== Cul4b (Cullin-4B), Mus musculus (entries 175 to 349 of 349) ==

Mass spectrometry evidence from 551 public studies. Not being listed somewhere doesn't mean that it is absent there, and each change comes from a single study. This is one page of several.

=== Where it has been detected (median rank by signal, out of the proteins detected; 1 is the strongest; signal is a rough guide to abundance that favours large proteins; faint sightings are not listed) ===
- visceral adipose tissue	no. 3000 of 8700 (1 study)
- RAW264.7 cells (Mus musculus with Streptococcus suis)	no. 1700 of 2800 (1 study)
- microglia	no. 2500 of 6000 (9 studies, middle half 2300 to 3300)
- IMG microglial cells	no. 2900 of 7700 (2 studies, 2700 to 3000)
- lung neutrophils	no. 2100 of 4000 (2 studies, 1800 to 2300)
- 3T3-L1 adipocytes	no. 1800 of 3000 (1 study)
- RAW264.7 cells	no. 2400 of 5300 (3 studies, 1700 to 3000)
- lung tumor	no. 2300 of 5000 (2 studies, 920 to 3700)
- bone marrow	no. 2600 of 6200 (3 studies, 1300 to 3900)
- nucleus accumbens	no. 2400 of 5400 (1 study)
- marginal zone B cells	no. 2300 of 4900 (1 study)
- splenic marginal zone B cells	no. 2300 of 4900 (1 study)
- Neuro-2a cells	no. 2800 of 6900 (3 studies, 2400 to 3400)
- Hoxb8-derived neutrophils	no. 2100 of 3900 (1 study)
- quadriceps muscle	no. 2200 of 4000 (1 study)
- liver	no. 2500 of 5400 (49 studies, middle half 1900 to 3200)
- lens	no. 1900 of 3200 (1 study)
- back skin	no. 2100 of 3600 (1 study)
- kidney	no. 2700 of 5500 (18 studies, middle half 1900 to 2900)
- ventral tegmental area	no. 2100 of 3200 (1 study)
- astrocytes	no. 3000 of 6800 (2 studies, 2500 to 3500)
- hematopoietic progenitor cells	no. 3000 of 6600 (1 study)
- mast cells	no. 3000 of 6600 (1 study)
- cultured microglia	no. 3100 of 7000 (1 study)
- colon	no. 3500 of 8800 (3 studies, 2300 to 3500)
- granulosa cells	no. 2100 of 3200 (1 study)
- cecum	no. 2400 of 4200 (1 study)
- intestinal crypts	no. 2300 of 3800 (2 studies, 2200 to 2300)
- pericytes	no. 2600 of 5000 (1 study)
- peripheral nerve	no. 2000 of 2900 (1 study)
- brown adipose tissue	no. 2500 of 4700 (6 studies, 1200 to 3200)
- lung	no. 3100 of 6600 (11 studies, middle half 2400 to 4100)
- calvarial osteoblasts	no. 2600 of 4800 (1 study)
- heart	no. 2700 of 4900 (5 studies, 2100 to 4500)
- E0771 cells	no. 3000 of 6000 (1 study)
- colon (Mus musculus with Citrobacter rodentium)	no. 2600 of 4700 (1 study)
- pancreatic epithelial cells	no. 2800 of 5400 (1 study)
- pancreatic cancer cells	no. 3300 of 7100 (1 study)
- cardiac outflow tract	no. 3100 of 6200 (1 study)
- glomerulus	no. 2800 of 5100 (2 studies, 2700 to 2900)
- epididymal white adipose tissue	no. 2600 of 4400 (1 study)
- C2C12 myotubes	no. 2400 of 3800 (3 studies, 340 to 3800)
- diaphragm	no. 3100 of 6100 (1 study)
- adipose tissue	no. 3200 of 6500 (1 study)
- nucleus pulposus	no. 2600 of 4300 (1 study)
- small intestine epithelium	no. 2800 of 4900 (1 study)
- jejunum	no. 3500 of 7600 (2 studies, 2700 to 4300)
- circle of Willis	no. 2500 of 4000 (1 study)
- splenic red pulp macrophages	no. 3200 of 6400 (1 study)
- embryonic cerebral cortex	no. 3200 of 6200 (2 studies, 3200 to 3300)
- cardiomyocytes	no. 3200 of 5800 (2 studies, 2700 to 3600)
- peritoneal macrophages	no. 3500 of 6800 (1 study)
- glomerular endothelial cells	no. 2700 of 4000 (1 study)
- cortico-hippocampal neurons	no. 2600 of 3800 (1 study)
- intestine	no. 3400 of 6200 (2 studies, 2300 to 4500)
- heart left ventricle	no. 3200 of 5100 (1 study)
- soleus muscle	no. 3100 of 4800 (1 study)
- Hoxb8-derived macrophages	no. 3000 of 4300 (1 study)
- cortical GFP-negative cells	no. 3100 of 4700 (1 study)
- small intestine	no. 3600 of 6000 (2 studies, 3000 to 4100)
- ileum	no. 3600 of 6100 (1 study)
- proximal colon	no. 3600 of 5900 (1 study)
- femur	no. 3700 of 6200 (1 study)
- distal colon	no. 3700 of 6000 (1 study)
- forearm bone	no. 3800 of 6400 (1 study)
- kidney tubules	no. 3800 of 6100 (2 studies, 3700 to 3800)
- intestinal epithelial cells	no. 4300 of 7300 (1 study)
- pelvis	no. 3900 of 6100 (1 study)
- stomach	no. 4400 of 7700 (3 studies, 4100 to 4800)
- γδT17 cells	no. 4200 of 6100 (1 study)
- gonadal white adipocytes	no. 5000 of 7600 (1 study)
- large intestine	no. 4900 of 7300 (1 study)

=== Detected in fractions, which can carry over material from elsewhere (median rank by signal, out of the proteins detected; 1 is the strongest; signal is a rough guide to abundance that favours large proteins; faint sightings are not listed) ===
- epiblast stem cells, chromatin	no. 150 of 4000 (1 study)
- TKE2 cells, extracellular vesicles	no. 110 of 1200 (1 study)
- early differentiated embryonic stem cells, chromatin	no. 220 of 4200 (1 study)
- embryonic stem cells, nucleus	no. 280 of 4200 (3 studies, 180 to 890)
- embryonic stem cells, mitotic chromosomes	no. 260 of 3100 (1 study)
- SCLC cells, extracellular vesicles	no. 330 of 2300 (1 study)
- primary myoblasts, cytoplasm	no. 430 of 3800 (1 study)
- embryonic stem cells, cytosol	no. 440 of 3300 (1 study)
- cerebral cortex, cytosol	no. 700 of 8200 (1 study)
- hippocampus, cytosol	no. 720 of 7800 (1 study)
- embryonic stem cells, chromatin	no. 500 of 3400 (6 studies, 160 to 820)
- forebrain excitatory neurons, nucleus	no. 450 of 2100 (1 study)
- embryonic fibroblasts, chromatin gradient fraction 4	no. 440 of 1900 (1 study)
- MC38 cells, culture medium	no. 430 of 1800 (1 study)
- cerebral cortex, synaptoneurosomes	no. 1000 of 8600 (1 study)
- MH-S cells, extracellular vesicles	no. 720 of 4300 (1 study)
- stem cells, chromatin	no. 730 of 4300 (1 study)
- C2C12 cells, nucleus	no. 950 of 5800 (1 study)
- embryonic stem cells, nuclear extract	no. 750 of 3200 (2 studies, 620 to 880)
- C2C12 cells, cytoplasm	no. 1100 of 6900 (1 study)
- liver, cytoplasm	no. 1100 of 6600 (1 study)
- pancreatic cancer cells, culture medium	no. 720 of 2800 (1 study)
- gastrocnemius muscle, soluble fraction	no. 900 of 4300 (1 study)
- brain and spinal cord, myelin	no. 930 of 4400 (1 study)
- pancreas, soluble fraction	no. 960 of 4000 (1 study)
- brain endothelial cells, extracellular vesicles	no. 1100 of 4900 (1 study)
- cerebral cortex, synaptosomes	no. 1500 of 8100 (1 study)
- pluripotent stem cells, chromatin	no. 1300 of 5600 (1 study)
- brown adipose tissue, mitochondria	no. 1200 of 4300 (1 study)
- liver, post-nuclear supernatant	no. 1100 of 3800 (1 study)
- hippocampus, synaptosomes	no. 1800 of 8100 (1 study)
- striatum, synaptosomes	no. 1800 of 7800 (1 study)
- bone marrow, cytoplasm	no. 1800 of 7300 (1 study)

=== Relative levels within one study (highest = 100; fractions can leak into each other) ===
- metaphase II oocytes 100, germinal vesicle oocytes 95, 4-cell embryo 93, 1-cell embryo 86, down to blastocyst 22
- brain 100, liver 62, kidney 53
- thymus 100, spleen 60, lung 29
- MII oocytes 100, 8-cell embryo 90, late 2-cell embryo 89, late 1-cell embryo 88, down to blastocyst 42
- BV-2 cells 100, microglia 69, cultured microglia 33
- brain 100, small intestine 67, spleen 54, bone marrow 53, down to large intestine 36
- fractions of 4T1 cells: 2800 g pellet 100, large extracellular vesicles 93, blebbisomes 53, small extracellular vesicles 45, down to motile vesicles 13

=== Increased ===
- trametinib plus nintedanib (3 days) vs untreated — secreted proteins in concentrated culture supernatant of mouse 9091 pancreatic cancer cells — 6× (n=3)
- trametinib plus nintedanib (7 days) vs untreated — secreted proteins in concentrated culture supernatant of mouse 9091 pancreatic cancer cells — 2.9× (n=3)
- LPS + IL-4 stimulation vs naive — primary B cells from mouse lymph nodes, activated in culture — 1.6× (n=3)
- activated vs naive — primary B cells from mouse lymph nodes — 1.6× (n=3)
- LPS and IL-4 (24 h) vs naive — CD19+ B cells sorted from lymph nodes of adult C57BL/6 mice — 1.5× (n=3)
- anti-IgM (40 h) vs naive — B cells purified from lymph nodes of adult C57BL/6 mice — 1.6× (n=3)
- NAE1 knockout vs wild type — activated CD8+ T cells from mice — 2.7× (n=4)
- CD3/CD28 stimulation for 48 h vs not stimulated, Foxk1 knockout — CD8+ T cells from wild-type mice — 1.8× (n=4)
- insulin glargine vs vehicle, in Atm knockout — cerebellum of adult mice — 1.6× (n=3)
- wild-type C. rodentium-attached cells (6 dpi) vs uninfected — EpCAM+ colonic epithelial cells sorted from distal colon of C57BL/6 mice — 1.5× (n=3)
- CRM12 C. rodentium-attached cells (6 dpi) vs uninfected — EpCAM+ colonic epithelial cells sorted from distal colon of C57BL/6 mice — 1.4× (n=3)
- 2iL to serum/LIF for 1 day vs 2iL — mouse E14Tg2a embryonic stem cells — 1.6× (n=3)
- 2iL to serum/LIF for 7 days vs 2iL — mouse E14Tg2a embryonic stem cells — 1.5× (n=3)
- 2i + LIF medium vs serum + LIF medium — chromatin purified by SPACE from 46C mouse embryonic stem cells — 1.5× (n=2)
- Pam3CSK4 (100 ng/mL, 6 h) vs untreated — immortalized bone-marrow-derived macrophages from mice — 4.2× (n=3)
- transfected Kdo2-lipid A (1 ng/mL, 24 h) vs untreated — immortalized bone-marrow-derived macrophages from mice — 3.2× (n=3)
- Pam3CSK4 priming then transfected Kdo2-lipid A vs untreated — immortalized bone-marrow-derived macrophages from mice — 3.2× (n=3)
- Pam3CSK4 priming then transfected lipid IVa vs untreated — immortalized bone-marrow-derived macrophages from mice — 3.4× (n=3)
- unilateral ureteral obstruction vs sham operation — kidney of adult mice — 2.2× (n=5)
- 24 h activation with anti-CD3/CD28 vs resting, young mice — naive CD4+ T cells purified from spleens of mice — 2.1× (n=3)
- postnatal day 5 vs day 2 — oocytes isolated from mouse ovaries — 1.8× (n=6)
- round spermatids vs late diplotene spermatocytes — sorted male germ cells from mouse testis — 11× (n=3)

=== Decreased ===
- blastocyst vs full-grown oocyte — blastocysts from C57BL/6J female x PWK/PhJ male mice, cultured in vitro from 8-cell embryos vs full-grown oocytes of C57BL/6J female mice — 2.5× (n=2)
- 12 weeks high-fat diet vs chow diet, in wild type — brown adipose tissue of mice — 1.5× (n=4)
- T cell-specific Cul4b knockout vs control, both restimulated with anti-CD3/CD28 — activated CD4+ T cells from spleen and lymph nodes of mice — 6× (n=3)
- DSS colitis day 80 vs healthy — decellularized extracellular matrix of colon from mice — 2.5× (n=5)
- 72 h vs 0 h — mouse embryonic stem cell-derived gastruloids — 1.6× (n=3)
- 96 h vs 0 h — mouse embryonic stem cell-derived gastruloids — 1.7× (n=3)
- 120 h vs 0 h — mouse embryonic stem cell-derived gastruloids — 2× (n=3)
- 48 h vs 0 h — mouse embryonic stem cell-derived gastruloids — 1.7× (n=3)
- high-fat diet-induced obesity vs chow-fed control — inguinal white adipose tissue of adult male C57BL/6J mice — 1.7× (n=5)
- Ndufs4 knockout vs non-targeting control — allograft tumors of mouse melanoma cells grown in C57BL/6 mice — 1.4× (n=4)
- 4F mini-oocytes (day 21) vs in vivo fully grown oocytes — oocyte-like cells (mini-oocytes) induced in culture from mouse embryonic stem cells vs fully grown oocytes collected from ovaries of mice — 1.7× (n=3)
- 8F mini-oocytes (day 21) vs in vivo fully grown oocytes — oocyte-like cells (mini-oocytes) induced in culture from mouse embryonic stem cells vs fully grown oocytes collected from ovaries of mice — 1.8× (n=3)
- early diplotene vs late pachytene spermatocytes — sorted male germ cells from mouse testis — 1.9× (n=3)

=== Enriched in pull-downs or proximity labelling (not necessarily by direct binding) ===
- FLAG-Eif4a2 PTC pull-down vs empty FLAG vector — anti-FLAG pull-downs from Eif4a2-knockout mouse embryonic stem cells — 7.1× (n=3)
- full-length ZFP57-TurboID pull-down vs TurboID alone — streptavidin pull-downs of biotinylated proteins from nuclei of mouse embryonic stem cells — 4× (n=4)
- Flag-SUZ12-L pull-down vs untagged Suz12 knockout — anti-FLAG pull-downs from nuclear extracts of mouse embryonic stem cells — quantified only in SUZ12-L rescue (n=3)
- MCM2-TurboID pull-down vs control — streptavidin pull-downs of biotinylated proteins from S-phase synchronized mouse NIH3T3 cells — 8.8× (n=2)
- POLE3-TurboID pull-down vs control — streptavidin pull-downs of biotinylated proteins from S-phase synchronized mouse NIH3T3 cells — 6.6× (n=2)
- Advillin-Cre TurboID vs Cre-negative control, both given biotin water — streptavidin pull-downs from plantar paw skin of adult mice fed biotin water — 2.7× (n=9)

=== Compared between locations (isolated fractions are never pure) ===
- MoVes vs small EVs — extracellular vesicles from mouse 4T1 breast cancer cells — 3.1× lower (n=3)
- MoVes vs large EVs — extracellular vesicles from mouse 4T1 breast cancer cells — 8.3× lower (n=3)
- GFP-positive interneurons vs GFP-negative cells, both sham — Mus musculus — 1.9× higher (n=6)
- kidney vs brain — Mus musculus — 1.9× lower (n=2)
- kidney vs brain — Mus musculus — 1.4× lower (n=2)
- kidney vs liver, ZT4 — Mus musculus nuclear extract — 1.8× lower (n=3)
- liver vs brain — Mus musculus — 1.6× lower (n=2)
- podocytes vs endothelial cells — Mus musculus — 1.6× higher (n=5)
- TIS vs parental cell lysate — Mus musculus T-cell blasts — 6.3× lower (n=3)
- exosomes vs parental cell lysate — Mus musculus T-cell blasts — 35× lower (n=3)
- TIS vs parental cell lysate — Mus musculus T-cell blasts — 15× lower (n=3)

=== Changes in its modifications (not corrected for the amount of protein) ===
- S125 phosphorylation (A2A432): pilocarpine-induced status epilepticus vs mock treatment, both 4 h after, diazepam given to both — hippocampus of adult male C57BL/6N mice — 1.5× lower (n=4)
- S149 phosphorylation (A2A432): TrkC D240A;D242A knock-in vs wild type — cortex of 4-6 week-old mice — 1.4× lower (n=4)
- S200 phosphorylation (A2A432): chronic insulin vs untreated, both insulin-stimulated — mouse 3T3-L1 adipocytes differentiated in culture — 1.6× lower (n=4)
- S200 phosphorylation (A2A432): dexamethasone vs untreated, both unstimulated — mouse 3T3-L1 adipocytes differentiated in culture — 1.5× lower (n=4)
- S200 phosphorylation (A2A432): 4OHT induction of cRAF-ErT2 (2 h) vs non-induced, both with DMSO — Erk1-knockout, Erk2-null mouse embryonic stem cells expressing analogue-sensitive Erk2 Q103A and inducible cRAF-ErT2 — 1.7× higher (n=3)
- S200 phosphorylation (A2A432): 1-NM-PP1 vs DMSO pretreatment, both with 4OHT induction — Erk1-knockout, Erk2-null mouse embryonic stem cells expressing analogue-sensitive Erk2 Q103A and inducible cRAF-ErT2 — 1.9× lower (n=3)
- S82 phosphorylation (A2A432): EPO vs untreated, wild-type JAK2 — mouse Ba/F3 pro-B cells expressing JAK2 — quantified only in WT EPO (n=4)
- S82 phosphorylation (A2A432): ruxolitinib and EPO vs EPO alone, wild-type JAK2 — mouse Ba/F3 pro-B cells expressing JAK2 — quantified only in WT EPO (n=4)
- S82 phosphorylation (A2A432): etoposide (0.5 µM, 4 h) vs untreated — mouse embryonic stem cells grown in SILAC medium — 2.3× lower (n=2)
- T106 phosphorylation (A2A432): JAK2 V617F vs wild-type JAK2, both untreated — mouse Ba/F3 pro-B cells expressing JAK2 — 5.1× higher (n=4)
- T140 phosphorylation (A2A432): ruxolitinib and EPO vs EPO alone, wild-type JAK2 — mouse Ba/F3 pro-B cells expressing JAK2 — quantified only in WT EPO (n=4)